Clostridioides difficile CD630_14960 – DUF1002 domain-containing protein [Q18C18]

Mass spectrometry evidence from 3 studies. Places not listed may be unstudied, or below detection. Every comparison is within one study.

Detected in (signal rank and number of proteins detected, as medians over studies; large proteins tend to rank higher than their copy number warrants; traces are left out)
* cultured cells	#580 of 1600 (3 studies, 300 to 1000)
* cultured cells (Clostridioides difficile with Agathobacter rectalis)	#720 of 1700 (1 study)

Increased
* co-culture with Agathobacter rectalis vs mono-culture [Clostridioides difficile 630 grown anaerobically in mGAM medium]: 1.6x (n=4)